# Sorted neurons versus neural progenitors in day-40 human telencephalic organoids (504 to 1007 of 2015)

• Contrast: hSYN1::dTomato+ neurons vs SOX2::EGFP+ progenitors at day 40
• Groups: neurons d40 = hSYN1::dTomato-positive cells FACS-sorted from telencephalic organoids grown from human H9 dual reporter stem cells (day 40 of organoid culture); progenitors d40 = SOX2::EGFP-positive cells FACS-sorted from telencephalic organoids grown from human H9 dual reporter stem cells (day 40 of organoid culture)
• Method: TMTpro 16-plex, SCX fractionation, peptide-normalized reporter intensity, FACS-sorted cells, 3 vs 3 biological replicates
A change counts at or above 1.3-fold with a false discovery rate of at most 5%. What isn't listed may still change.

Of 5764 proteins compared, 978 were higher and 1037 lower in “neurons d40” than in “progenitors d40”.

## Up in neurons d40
Gene	Factor	Same direction in
BIN1	2x	3/3
LRCH2	1.9x	3/3
TRIM46	1.9x	3/3
DMXL2	1.9x	3/3
SPIN2B	1.9x	3/3
TDG	1.9x	3/3
RPL26L1	1.9x	3/3
CACNA2D1	1.9x	3/3
SLC25A14	1.9x	3/3
KIAA0930	1.9x	3/3
BCL9L	1.9x	3/3
CDK5	1.9x	3/3
AGAP3	1.9x	3/3
CLVS1	1.9x	3/3
AK1	1.9x	3/3
TBC1D22B	1.9x	3/3
ARFGEF3	1.9x	3/3
CORO1A	1.9x	3/3
PITPNC1	1.9x	3/3
C2orf49	1.9x	3/3
TBC1D24	1.9x	3/3
MAP4K4	1.9x	3/3
SEZ6	1.9x	3/3
BCL11B	1.9x	3/3
STMN1	1.9x	3/3
KIF3B	1.9x	3/3
MRPS24	1.9x	3/3
POLB	1.9x	3/3
KAZN	1.9x	3/3
ATAT1	1.9x	3/3
MARK1	1.9x	3/3
SFXN3	1.9x	3/3
NAXD	1.9x	3/3
SIRT2	1.9x	3/3
MINDY3	1.9x	3/3
THRA	1.9x	3/3
TNRC6C	1.9x	3/3
GFOD1	1.9x	3/3
KIFAP3	1.9x	3/3
PEG3	1.9x	3/3
CAMSAP2	1.9x	3/3
USP22	1.9x	3/3
EVL	1.9x	3/3
IDH3G	1.9x	3/3
AMER2	1.9x	3/3
PRUNE1	1.9x	3/3
CIRBP	1.9x	3/3
SCRT2	1.9x	3/3
RTN3	1.9x	3/3
CHCHD6	1.9x	3/3
PPP1R18	1.9x	3/3
ATP5F1E	1.9x	3/3
RBM4B	1.9x	3/3
ATP9A	1.9x	3/3
MRPS26	1.9x	3/3
TACC2	1.9x	3/3
PLA2G15	1.9x	3/3
GOLM2	1.9x	3/3
PRKRA	1.9x	3/3
CYRIA	1.8x	3/3
ATL2	1.8x	3/3
CTNNA2	1.8x	3/3
PSMB6	1.8x	3/3
TRAPPC6B	1.8x	3/3
CCDC91	1.8x	3/3
FUCA1	1.8x	3/3
ATP6AP2	1.8x	3/3
PPP3CA	1.8x	3/3
ARV1	1.8x	3/3
VWA5A	1.8x	3/3
CRTC3	1.8x	3/3
CAMKK2	1.8x	3/3
ZNF490	1.8x	3/3
ARHGAP23	1.8x	3/3
FXR2	1.8x	3/3
APC2	1.8x	3/3
PCYT1B	1.8x	3/3
NDUFB10	1.8x	3/3
RAB2B	1.8x	3/3
RAB2A	1.8x	3/3
ZNF512B	1.8x	3/3
NDUFB4	1.8x	3/3
CLK4	1.8x	3/3
MARK3	1.8x	3/3
PRMT2	1.8x	3/3
SPIN1	1.8x	3/3
CYB5R1	1.8x	3/3
INPP5F	1.8x	3/3
AMPH	1.8x	3/3
PKIA	1.8x	3/3
SMG7	1.8x	3/3
ARG2	1.8x	3/3
SCAI	1.8x	3/3
TTBK1	1.8x	3/3
SHB	1.8x	3/3
NDUFS5	1.8x	3/3
RELCH	1.8x	3/3
PJA2	1.8x	3/3
CERS1	1.8x	3/3
PPM1E	1.8x	3/3
ATCAY	1.8x	3/3
TRAF4	1.8x	3/3
TMTC4	1.8x	3/3
ATP5MK	1.8x	3/3
NDUFS7	1.8x	3/3
SAP30L	1.8x	3/3
RAP1GAP	1.8x	3/3
DYNC1I2	1.8x	3/3
RTCA	1.8x	3/3
MYO18A	1.8x	3/3
CLPTM1L	1.8x	3/3
TXNDC15	1.8x	3/3
PHF24	1.8x	3/3
DYNC1LI1	1.8x	3/3
MRPL35	1.8x	3/3
PRKACA	1.8x	3/3
RTN4	1.8x	3/3
FBXL19	1.8x	3/3
RALYL	1.8x	3/3
MTX2	1.8x	3/3
SYNJ1	1.8x	3/3
PTMS	1.8x	3/3
C19orf47	1.8x	3/3
MN1	1.8x	3/3
CXADR	1.8x	3/3
MAST1	1.8x	3/3
CTIF	1.8x	3/3
LONRF2	1.8x	3/3
PRRT2	1.8x	3/3
CELSR3	1.7x	3/3
CASTOR2	1.7x	3/3
DOCK4	1.7x	3/3
PSMB4	1.7x	3/3
ATP6V1B2	1.7x	3/3
MTURN	1.7x	3/3
HMGB3	1.7x	3/3
PPP1R9B	1.7x	3/3
RANBP6	1.7x	3/3
PPDPF	1.7x	3/3
GRIP1	1.7x	3/3
SCD5	1.7x	3/3
WDSUB1	1.7x	3/3
SH3GL2	1.7x	3/3
TRIM3	1.7x	3/3
DNAJB6	1.7x	3/3
DPP6	1.7x	3/3
ATP6V0A1	1.7x	3/3
AUH	1.7x	3/3
TCEAL2	1.7x	3/3
HECA	1.7x	3/3
DYNC1I1	1.7x	3/3
CORO7	1.7x	3/3
SORL1	1.7x	3/3
HP1BP3	1.7x	3/3
ACAT2	1.7x	3/3
ATP5MG	1.7x	3/3
CCT6A	1.7x	3/3
CHN1	1.7x	3/3
KLC1	1.7x	3/3
GBA2	1.7x	3/3
HNRNPA1	1.7x	3/3
ZDHHC17	1.7x	3/3
STX12	1.7x	3/3
NDUFB3	1.7x	3/3
SHTN1	1.7x	3/3
PCGF3	1.7x	3/3
SYT1	1.7x	3/3
G3BP2	1.7x	3/3
PSAP	1.7x	3/3
PHF20L1	1.7x	3/3
SLC25A6	1.7x	3/3
TOMM6	1.7x	3/3
WDR7	1.7x	3/3
ANO8	1.7x	3/3
ALKBH5	1.7x	3/3
ATP6V1E1	1.7x	3/3
TPPP3	1.7x	3/3
SMAP2	1.7x	3/3
PPP3CB	1.7x	3/3
NDUFA7	1.7x	3/3
MADD	1.7x	3/3
SRSF12	1.7x	3/3
KBTBD11	1.7x	3/3
TUB	1.7x	3/3
RCHY1	1.7x	3/3
PPP1R17	1.7x	3/3
ALDH5A1	1.7x	3/3
HECTD4	1.7x	3/3
KIDINS220	1.7x	3/3
SOX4	1.7x	3/3
MTCH1	1.7x	3/3
PIP4K2B	1.7x	3/3
SH3RF3	1.7x	3/3
CYCS	1.7x	3/3
PCGF1	1.7x	3/3
CELF2	1.7x	3/3
WDR44	1.7x	3/3
MECP2	1.7x	3/3
NUDT3	1.7x	3/3
SPTBN2	1.7x	3/3
MACROH2A2	1.7x	3/3
WDR37	1.7x	3/3
HNRNPDL	1.7x	3/3
OBI1	1.7x	3/3
DYNC1H1	1.7x	3/3
NOVA2	1.7x	3/3
LSM7	1.7x	3/3
TOMM20	1.7x	3/3
TMED8	1.7x	3/3
NDUFV1	1.7x	3/3
GOLGA3	1.7x	3/3
YBX2	1.7x	3/3
PRKAR2A	1.7x	3/3
PHF12	1.7x	3/3
XPA	1.6x	3/3
IGFBPL1	1.6x	3/3
MTNAP1	1.6x	3/3
NDUFS3	1.6x	3/3
AUTS2	1.6x	3/3
VPS26B	1.6x	3/3
ACO2	1.6x	3/3
PFKFB2	1.6x	3/3
VDAC2	1.6x	3/3
KIF5A	1.6x	3/3
PHF1	1.6x	3/3
RNF113A	1.6x	3/3
TAOK2	1.6x	3/3
ASAH1	1.6x	3/3
BMPR2	1.6x	3/3
CTBP1	1.6x	3/3
FAM117B	1.6x	3/3
BRSK2	1.6x	3/3
RAB3D	1.6x	3/3
VAPB	1.6x	3/3
PLXNA4	1.6x	3/3
OPA1	1.6x	3/3
RFK	1.6x	3/3
CACNB3	1.6x	3/3
DBN1	1.6x	3/3
FAM76B	1.6x	3/3
SLC25A5	1.6x	3/3
CTTNBP2	1.6x	3/3
RPL29	1.6x	3/3
ATP1B1	1.6x	3/3
CLASRP	1.6x	3/3
SLC25A22	1.6x	3/3
NDUFA5	1.6x	3/3
TOMM70	1.6x	3/3
CLTA	1.6x	3/3
TTL	1.6x	3/3
ANK2	1.6x	3/3
SUB1	1.6x	3/3

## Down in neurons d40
Gene	Factor	Same direction in
EMX2	2.1x	3/3
MAGT1	2.1x	3/3
NRM	2.1x	3/3
MSI1	2.1x	3/3
PM20D2	2.1x	3/3
MCUB	2.1x	3/3
GSTK1	2.1x	3/3
USP28	2.1x	3/3
ITGB8	2.1x	3/3
NAP1L1	2.1x	3/3
CNN3	2.1x	3/3
GAR1	2.1x	3/3
NOTCH1	2.1x	3/3
GGA2	2.1x	3/3
AP3B1	2.1x	3/3
SSNA1	2.1x	3/3
PTPN13	2.1x	3/3
HAT1	2.1x	3/3
SALL2	2.1x	3/3
PXMP2	2.1x	3/3
NENF	2.1x	3/3
IQGAP2	2x	3/3
SPC25	2x	3/3
CAST	2x	3/3
POLE3	2x	3/3
NOB1	2x	3/3
SLC12A7	2x	3/3
FLNB	2x	3/3
HSDL2	2x	3/3
PARD3	2x	3/3
HAUS6	2x	3/3
UBAC2	2x	3/3
RNF185	2x	3/3
LTV1	2x	3/3
SHMT1	2x	3/3
TP53BP2	2x	3/3
CROT	2x	3/3
SERPINH1	2x	3/3
RAVER1	2x	3/3
LACTB2	2x	3/3
MTARC2	2x	3/3
NEK9	2x	3/3
NEMP1	2x	3/3
CPNE2	2x	3/3
TXNIP	2x	3/3
INPPL1	2x	3/3
CIAO2A	2x	3/3
HS6ST2	2x	3/3
POLE	2x	3/3
DIMT1	2x	3/3
SH3BGRL	2x	3/3
GSTCD	2x	3/3
SORBS3	2x	3/3
NOC3L	2x	3/3
ATAD2	2x	3/3
RNASEH2A	2x	3/3
ITGB1	2x	3/3
MSH6	2x	3/3
DHCR24	2x	3/3
DHRS7B	2x	3/3
MBNL1	2x	3/3
RFTN2	2x	3/3
RP2	2x	3/3
DAD1	2x	3/3
RCC1	2x	3/3
TTC39C	2x	3/3
DERA	2x	3/3
KIAA1217	2x	3/3
HAUS1	2x	3/3
TSEN34	2x	3/3
CDCA7L	2x	3/3
TPM1	1.9x	3/3
ATP2B4	1.9x	3/3
GNG12	1.9x	3/3
BRAT1	1.9x	3/3
PPAN	1.9x	3/3
DSN1	1.9x	3/3
HEBP1	1.9x	3/3
PMF1	1.9x	3/3
HDDC2	1.9x	3/3
BAZ1A	1.9x	3/3
PIP5K1A	1.9x	3/3
ANXA6	1.9x	3/3
ARHGAP17	1.9x	3/3
SMAD5	1.9x	3/3
CARMIL1	1.9x	3/3
ATXN7L3B	1.9x	3/3
LLGL1	1.9x	3/3
PPAT	1.9x	3/3
LRBA	1.9x	3/3
WFS1	1.9x	3/3
CD81	1.9x	3/3
ZC3HAV1L	1.9x	3/3
IREB2	1.9x	3/3
NCALD	1.9x	3/3
UGDH	1.9x	3/3
SYNM	1.9x	3/3
CDK5RAP3	1.9x	3/3
CIR1	1.9x	3/3
CELSR2	1.9x	3/3
DNTTIP1	1.9x	3/3
CHD7	1.9x	3/3
CUL4A	1.9x	3/3
MCMBP	1.9x	3/3
NUDT15	1.9x	3/3
FTSJ3	1.9x	3/3
SUCLG2	1.9x	3/3
GOLPH3L	1.9x	3/3
SPDL1	1.9x	3/3
TELO2	1.9x	3/3
HEATR6	1.9x	3/3
PTK7	1.9x	3/3
EPB41L2	1.9x	3/3
PKN2	1.9x	3/3
MTHFD1	1.9x	3/3
SPARC	1.9x	3/3
UBE2T	1.9x	3/3
AS3MT	1.9x	3/3
POGLUT3	1.9x	3/3
TXNDC5	1.9x	3/3
EPHX2	1.8x	3/3
ATP1A1	1.8x	3/3
WDR19	1.8x	3/3
YBX3	1.8x	3/3
CDKN2C	1.8x	3/3
DHCR7	1.8x	3/3
P3H1	1.8x	3/3
PAICS	1.8x	3/3
STXBP3	1.8x	3/3
ASPSCR1	1.8x	3/3
MED28	1.8x	3/3
TAPBP	1.8x	3/3
IPO11	1.8x	3/3
DVL2	1.8x	3/3
ANXA5	1.8x	3/3
DENND11	1.8x	3/3
GRB10	1.8x	3/3
GXYLT1	1.8x	3/3
EFS	1.8x	3/3
PRPS2	1.8x	3/3
TOMM34	1.8x	3/3
FGF2	1.8x	3/3
MRC2	1.8x	3/3
GPC4	1.8x	3/3
DDHD2	1.8x	3/3
SUFU	1.8x	3/3
NUB1	1.8x	3/3
TGS1	1.8x	3/3
MYO9B	1.8x	3/3
SS18	1.8x	3/3
WEE1	1.8x	3/3
SPR	1.8x	3/3
RAP1B	1.8x	3/3
TLN1	1.8x	3/3
ANKHD1	1.8x	3/3
LMF2	1.8x	3/3
BBX	1.8x	3/3
ARFIP1	1.8x	3/3
KNOP1	1.8x	3/3
RIDA	1.8x	3/3
CREB1	1.8x	3/3
GLTP	1.8x	3/3
ASAP3	1.8x	3/3
PCM1	1.8x	3/3
CNPY2	1.8x	3/3
TJP2	1.8x	3/3
SIGMAR1	1.8x	3/3
PASK	1.8x	3/3
TOMM22	1.8x	3/3
GNG10	1.8x	3/3
MAPK1IP1L	1.8x	3/3
RPAP1	1.8x	3/3
ZNF219	1.8x	3/3
RSU1	1.8x	3/3
TMEM165	1.8x	3/3
CIT	1.8x	3/3
STAT1	1.8x	3/3
TBL1X	1.8x	3/3
AFG2B	1.8x	3/3
NOP9	1.8x	3/3
TBC1D5	1.8x	3/3
MDC1	1.8x	3/3
DNAJC9	1.8x	3/3
PDCL3	1.8x	3/3
STXBP6	1.8x	3/3
RAD21	1.8x	3/3
PSPH	1.8x	3/3
HAUS5	1.8x	3/3
PLXNB1	1.8x	3/3
PKM	1.8x	3/3
IKBKB	1.8x	3/3
DPM1	1.8x	3/3
CDC34	1.8x	3/3
GALT	1.8x	3/3
HAUS8	1.8x	3/3
ERMP1	1.8x	3/3
TMX1	1.8x	3/3
HSPB1	1.8x	3/3
PNO1	1.7x	3/3
ABCF1	1.7x	3/3
RNH1	1.7x	3/3
MDM1	1.7x	3/3
CERT1	1.7x	3/3
MAGED2	1.7x	3/3
DDX54	1.7x	3/3
QTRT2	1.7x	3/3
RPA1	1.7x	3/3
FDFT1	1.7x	3/3
PTBP1	1.7x	3/3
RAB29	1.7x	3/3
LNPEP	1.7x	3/3
HOPX	1.7x	3/3
CTNNB1	1.7x	3/3
LAGE3	1.7x	3/3
CROCC	1.7x	3/3
CANX	1.7x	3/3
ACTN1	1.7x	3/3
GPT2	1.7x	3/3
FHL1	1.7x	3/3
GOLIM4	1.7x	3/3
GFPT1	1.7x	3/3
UNC119B	1.7x	3/3
FKBP9	1.7x	3/3
RBBP7	1.7x	3/3
MYCBP	1.7x	3/3
IFT81	1.7x	3/3
DDX50	1.7x	3/3
NBN	1.7x	3/3
KCTD6	1.7x	3/3
ZNF800	1.7x	3/3
PRMT3	1.7x	3/3
CCDC25	1.7x	3/3
DMAC2	1.7x	3/3
ISYNA1	1.7x	3/3
VKORC1	1.7x	3/3
ITGAV	1.7x	3/3
ZC3HAV1	1.7x	3/3
NUBP2	1.7x	3/3
ACSF2	1.7x	3/3
TAGLN2	1.7x	3/3
EXOSC6	1.7x	3/3
BAG3	1.7x	3/3
SAAL1	1.7x	3/3
CLNS1A	1.7x	3/3
SRPRB	1.7x	3/3
MBIP	1.7x	3/3
PHF10	1.7x	3/3
GSTO1	1.7x	3/3
UBE2S	1.7x	3/3
HSPA14	1.7x	3/3
ANAPC1	1.7x	3/3
TBC1D15	1.7x	3/3